Argininic acid

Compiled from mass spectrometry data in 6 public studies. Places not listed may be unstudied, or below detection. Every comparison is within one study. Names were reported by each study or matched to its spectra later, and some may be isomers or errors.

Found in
blood plasma (Homo sapiens)  2 studies
blood serum (Homo sapiens)  2 studies
blood plasma (Mus musculus)  2 studies
blood serum (Homo sapiens with Plasmodium falciparum)  1 study
feces (Mus musculus)  1 study
liver (Mus musculus)  1 study
hippocampus (Rattus norvegicus)  1 study

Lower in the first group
liver of adult male and female C57BL/6J mice | high-fat diet with 1.5% BHA vs high-fat diet alone | 4.4× (n=14)